# Homo sapiens Tyrosine-protein phosphatase non-receptor type 14 (PTPN14) [Q15678] (entries 1 to 187 of 375)

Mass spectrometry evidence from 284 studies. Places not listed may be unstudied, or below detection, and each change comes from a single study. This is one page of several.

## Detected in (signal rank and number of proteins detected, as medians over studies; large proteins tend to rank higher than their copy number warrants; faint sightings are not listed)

- OE19 cells  no. 310 of 3200 (1 study)
- osteoblasts  no. 1100 of 7100 (1 study)
- bone marrow mesenchymal stem cells  no. 1100 of 5500 (2 studies)
- fibroblasts (Homo sapiens with Murine respirovirus)  no. 1500 of 7300 (1 study)
- fibroblasts  no. 1500 of 7300 (3 studies, 1500 to 1800)
- giant cell tumor of bone cells  no. 1500 of 7000 (1 study)
- renal proximal tubular epithelial cells  no. 1600 of 7500 (1 study)
- renal proximal tubular epithelial cells (Homo sapiens with BK polyomavirus)  no. 1600 of 7500 (1 study)
- osteosarcoma cells  no. 1600 of 7100 (1 study)
- MDA-MB-231-LM2 cells  no. 1400 of 5600 (1 study)
- lung endothelial cells  no. 1800 of 8500 (1 study)
- 1321N1 cells  no. 2000 of 11000 (1 study)
- liver endothelial cells  no. 1800 of 8400 (1 study)
- kidney tubular epithelial cells  no. 1900 of 9200 (1 study)
- skeletal muscle fibers  no. 1100 of 3200 (1 study)
- 1BR3-hTERT cells  no. 1700 of 7400 (1 study)
- BT-549 cells  no. 1800 of 7500 (1 study)
- aortic endothelial cells  no. 1900 of 8600 (1 study)
- brain endothelial cells  no. 1900 of 8500 (1 study)
- ARPE-19 cells  no. 1900 of 8300 (1 study)
- kidney endothelial cells  no. 2000 of 8500 (1 study)
- TIG-3 cells  no. 1800 of 6700 (1 study)
- mesenchymal stem cells  no. 1900 of 6900 (2 studies, 1500 to 2300)
- MD55A3 cells  no. 2000 of 7700 (1 study)
- blood outgrowth endothelial cells  no. 2200 of 8300 (1 study)
- cardiac endothelial cells  no. 2200 of 8400 (1 study)
- HT-1080 cells  no. 2000 of 6200 (4 studies, 1200 to 2200)
- RCC4 cells  no. 2000 of 6300 (1 study)
- LM2 cells  no. 2200 of 7400 (1 study)
- MRC-5 cells (Homo sapiens with Simian adenovirus Y25 with Severe acute respiratory syndrome coronavirus 2)  no. 2000 of 5900 (1 study)
- HMC3 cells  no. 2300 of 8100 (2 studies, 2200 to 2400)
- hTERT RPE-1 cells  no. 2300 of 7100 (3 studies, 1400 to 2900)
- SUM159PT cells  no. 2200 of 6400 (2 studies, 1800 to 2600)
- MRC-5 cells  no. 2100 of 5900 (1 study)
- HFFF2 cells  no. 2200 of 6700 (1 study)
- hESC-derived organoids  no. 2300 of 7200 (1 study)
- mesangial cells  no. 2300 of 6800 (1 study)
- Flp-In 293 cells  no. 2500 of 7700 (1 study)
- skin fibroblasts  no. 2000 of 5100 (4 studies, 1300 to 3900)
- Panc-1 cells  no. 2500 of 6600 (5 studies, 2200 to 3700)
- HFFF-TERT fibroblasts (Homo sapiens with Vaccinia virus)  no. 2600 of 6900 (2 studies, 1900 to 3300)
- ACHN cells  no. 1800 of 3400 (1 study)
- liver sinusoidal endothelial cells  no. 2600 of 6800 (1 study)
- A-498 cells  no. 2700 of 7400 (1 study)
- HUVEC-CS cells  no. 2400 of 5900 (1 study)
- OV81.2 cells  no. 2700 of 7200 (1 study)
- urothelial cells  no. 2800 of 7500 (1 study)
- HFFF-TERT fibroblasts  no. 2700 of 6900 (2 studies, 2000 to 3300)
- PNT1A cells  no. 2400 of 5300 (1 study)
- Caki-1 cells  no. 1900 of 3400 (1 study)
- keratinocytes  no. 2000 of 3800 (1 study)
- bladder cancer cell lines  no. 2300 of 4900 (1 study)
- urothelial cells (Homo sapiens with BK polyomavirus)  no. 2900 of 7500 (1 study)
- MDA-MB-231 cells  no. 2500 of 5800 (20 studies, middle half 1900 to 3300)
- iPSC-derived retinal pigment epithelium  no. 2900 of 7600 (1 study)
- RPTEC/TERT1 cells  no. 1700 of 2700 (1 study)
- meibomian gland carcinoma cells  no. 2100 of 3800 (1 study)
- cultured breast cell line  no. 2800 of 6900 (1 study)
- SCaBER cells  no. 2600 of 5400 (1 study)
- hepatic stellate cells  no. 2800 of 6400 (1 study)
- foreskin fibroblasts  no. 3000 of 7200 (1 study)
- D283 Med cells  no. 3400 of 9600 (1 study)
- AC16 cells  no. 2900 of 6500 (2 studies, 2500 to 3200)
- KGN cells  no. 2400 of 4600 (2 studies, 1600 to 3300)
- kidney  no. 2900 of 6400 (1 study)
- MEL202 R625G-DEG cells  no. 3200 of 7900 (1 study)
- SNU-387 cells  no. 2900 of 6300 (2 studies, 1400 to 4300)
- LPS141 cells  no. 3300 of 8200 (1 study)
- brain microvascular endothelial cells  no. 2900 of 6500 (2 studies, 2600 to 3300)
- MCF10A cells  no. 3000 of 6800 (4 studies, 1800 to 3900)
- LX-2 cells  no. 3100 of 7300 (2 studies, 2900 to 3400)
- PSN1 cells  no. 3500 of 8900 (1 study)
- embryonic stem cells  no. 3500 of 9000 (3 studies, 3300 to 5200)
- NCI-H1975 cells  no. 3300 of 7900 (1 study)
- umbilical vein endothelial cells  no. 2800 of 5900 (3 studies, 2700 to 3500)
- lung microvascular endothelial cells  no. 2500 of 4600 (1 study)
- myoblasts (Homo sapiens with Zika virus)  no. 2100 of 3300 (1 study)
- dermal microvascular endothelial cells  no. 3100 of 6700 (2 studies, 2500 to 3600)
- BJ-5ta cells  no. 3000 of 6400 (1 study)
- myoblasts  no. 2200 of 3400 (1 study)
- aortic smooth muscle cells  no. 2700 of 5300 (1 study)
- BLM cells  no. 3300 of 7700 (1 study)
- Caki-2 cells  no. 2200 of 3300 (1 study)
- SK-MEL-28 cells  no. 4000 of 11000 (1 study)
- Hs 578T cells  no. 2900 of 5500 (1 study)
- myotubes  no. 2700 of 4800 (1 study)
- A673 cells  no. 3000 of 5900 (2 studies, 2900 to 3200)
- KURAMOCHI cells  no. 2800 of 5100 (1 study)
- A375 cells  no. 3200 of 6800 (7 studies, 2900 to 4600)
- cancer cell lines  no. 3300 of 6900 (2 studies, 2700 to 3900)
- U-87 MG cells  no. 3400 of 7400 (1 study)
- cancer-associated fibroblasts  no. 3300 of 6700 (2 studies, 2900 to 3700)
- SK-OV-3 cells  no. 2500 of 3900 (1 study)
- ERα-CALUX cells  no. 2800 of 4700 (1 study)
- glioblastoma cells  no. 3800 of 8700 (2 studies, 1500 to 6100)
- HFFF-TERT fibroblasts (Homo sapiens with human cytomegalovirus)  no. 3500 of 7300 (1 study)
- trophectoderm-like cells  no. 3800 of 8600 (1 study)
- SaOS-2 cells  no. 3400 of 7000 (1 study)
- RPE1 cells  no. 2900 of 5100 (2 studies, 2800 to 3100)
- HAP1 cells  no. 3600 of 7400 (2 studies, 3300 to 3800)
- HUVEC  no. 3400 of 6500 (5 studies, 2300 to 3700)
- bronchial epithelial cells  no. 3100 of 5500 (1 study)
- cultured cancer cells  no. 3800 of 8300 (1 study)
- Huh7 cells  no. 3500 of 6900 (2 studies, 1600 to 5400)
- 143B cells  no. 2800 of 4500 (1 study)
- bronchial epithelial cells (Homo sapiens with Severe acute respiratory syndrome coronavirus 2)  no. 3100 of 5400 (1 study)
- OV231 cells  no. 3600 of 7200 (1 study)
- low-grade serous ovarian carcinoma cell lines  no. 3100 of 5500 (1 study)
- bone marrow mesenchymal stromal cells  no. 3300 of 5800 (1 study)
- N/TERT-1 keratinocytes  no. 3500 of 6900 (1 study)
- embryoid bodies  no. 3600 of 7200 (1 study)
- endothelial colony forming cells  no. 3900 of 8300 (1 study)
- PEO1 cells  no. 3400 of 6300 (1 study)
- HaCaT cells  no. 4100 of 9000 (2 studies, 3600 to 4500)
- HLE-B3 cells  no. 3000 of 4600 (1 study)
- SNU-423 cells  no. 3600 of 6600 (1 study)
- synovial fibroblasts  no. 3400 of 6000 (1 study)
- OVCAR-3 cells  no. 4100 of 8700 (2 studies, 3500 to 4700)
- MDA-MB-468 cells  no. 4000 of 8200 (2 studies, 3300 to 4700)
- iPSC-derived endothelial cells  no. 3700 of 6700 (1 study)
- SW1990 cells  no. 3700 of 7000 (1 study)
- Calu-3 cells (Homo sapiens with Severe acute respiratory syndrome coronavirus 2)  no. 3900 of 7400 (2 studies, 3400 to 4300)
- cholangiocytes  no. 3900 of 7500 (1 study)
- bronchial epithelial cells (Homo sapiens with Severe acute respiratory syndrome-related coronavirus)  no. 3300 of 5400 (1 study)
- AC16 cells (Homo sapiens with Severe acute respiratory syndrome coronavirus 2)  no. 3000 of 4400 (1 study)
- Flp-In T-REx 293 cells  no. 4200 of 8300 (1 study)
- GAMG cells  no. 3800 of 7000 (2 studies, 3500 to 4100)
- SK-BR-3 cells  no. 3400 of 5600 (1 study)
- HepG2 cells  no. 4200 of 8200 (1 study)
- T47D cells  no. 3400 of 5600 (1 study)
- MIA PaCa-2 cells  no. 3700 of 6400 (2 studies, 3700 to 3800)
- IMR-90 cells  no. 4000 of 7500 (1 study)
- induced pluripotent stem cells  no. 4100 of 7700 (10 studies, middle half 2900 to 5000)
- HEK293 cells  no. 4300 of 8400 (4 studies, 3700 to 5200)
- MFM223 and MDA-MB-231 cells  no. 3900 of 6900 (1 study)
- ES-2 cells  no. 3300 of 4800 (1 study)
- dermal fibroblasts  no. 3600 of 5800 (5 studies, 730 to 5000)
- SU.86.86 cells  no. 4200 of 7900 (1 study)
- SK-MEL-2 cells  no. 4300 of 8000 (1 study)
- Caco-2 cells  no. 4100 of 7400 (1 study)
- HEK293 Flp-In cells  no. 4400 of 8400 (1 study)
- K029A cells  no. 3900 of 6600 (1 study)
- Panc 10.05 cells  no. 3600 of 5500 (1 study)
- retinal pigment epithelium  no. 4100 of 7100 (1 study)
- U2OS cells  no. 4200 of 7500 (8 studies, middle half 3900 to 4700)
- OECM-1 cells  no. 4000 of 6700 (1 study)
- SK-MEL-147 cells  no. 4300 of 8000 (1 study)
- placenta barrier model  no. 4100 of 7000 (1 study)
- Caco-2 cells (Homo sapiens with Severe acute respiratory syndrome coronavirus 2)  no. 4200 of 7400 (1 study)
- A431 cells  no. 4400 of 7900 (1 study)
- iPSC-derived myoblasts  no. 3700 of 5700 (1 study)
- HCT116 cells  no. 4900 of 9900 (2 studies, 4500 to 5400)
- Calu-3 cells  no. 4300 of 7400 (1 study)
- NCI-H2030 cells  no. 4000 of 6200 (1 study)
- WM239A cells  no. 4300 of 7200 (1 study)
- tumor pericytes  no. 3800 of 5600 (1 study)
- lentoid bodies  no. 4800 of 8700 (1 study)
- iPSC-derived astrocytes (Homo sapiens with JC polyomavirus)  no. 4500 of 7600 (1 study)
- articular chondrocytes  no. 4400 of 7200 (1 study)
- PC-3 cells  no. 4600 of 7500 (4 studies, 3100 to 6100)
- SW480 cells  no. 4900 of 8500 (3 studies, 4100 to 5000)
- DAOY cells  no. 4500 of 7000 (1 study)
- T-REx-293 cells  no. 5100 of 8900 (1 study)
- SKOV3-IP1 cells  no. 4300 of 6300 (1 study)
- HEK293T cells  no. 4600 of 7300 (10 studies, middle half 4100 to 5000)
- Hep3B2.1-7 cells  no. 4400 of 6600 (1 study)
- DU145 cells  no. 4300 of 6200 (2 studies, 4200 to 4400)
- A549 cells  no. 5000 of 8200 (3 studies, 4100 to 5600)
- ovarian tumor  no. 5300 of 8900 (1 study)
- A549 cells (Homo sapiens with Influenza A virus)  no. 5200 of 8600 (1 study)
- valve interstitial cells  no. 4900 of 7600 (1 study)
- iPSC-derived cardiomyocytes  no. 5200 of 8600 (2 studies, 4000 to 6400)
- DLD-1 cells  no. 5500 of 9300 (2 studies, 5400 to 5600)
- SW620 cells  no. 5100 of 7900 (1 study)
- Ewing sarcoma cells  no. 4900 of 7300 (1 study)
- Merkel cell carcinoma xenograft tumor (Homo sapiens with Mus musculus)  no. 6000 of 11000 (1 study)
- KYSE-270 cells  no. 5500 of 8300 (1 study)
- LS180 cells  no. 6400 of 11000 (1 study)

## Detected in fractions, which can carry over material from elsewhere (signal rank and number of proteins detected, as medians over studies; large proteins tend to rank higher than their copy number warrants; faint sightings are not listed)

- fibroblasts, organelles  no. 1400 of 6700 (1 study)
- fibroblasts, organelles (Homo sapiens with Murine respirovirus)  no. 1400 of 6700 (1 study)
- fibroblasts, cytosol  no. 1400 of 6100 (1 study)
- fibroblasts, cytosol (Homo sapiens with Murine respirovirus)  no. 1500 of 5900 (1 study)

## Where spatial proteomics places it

- nucleus  U2OS cells, CFBE41o- cells
- cytosol  SGBS adipocytes, SGBS preadipocytes

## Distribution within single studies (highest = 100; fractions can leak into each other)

- pleura cancer cell lines 100, thyroid cancer cells 81, kidney cancer cell lines 71, urinary tract cancer cells 42, down to haematopoietic and lymphoid cancer cell lines 9
- HCC1187 cells 100, BT-549 cells 67, HCC1569 cells 55, SK-BR-3 cells 54, down to MCF7 cells 30
- HCC1143 cells 100, MDA-MB-157 cells 88, CAL-51 cells 78, BT-20 cells 74, down to MCF7 cells 36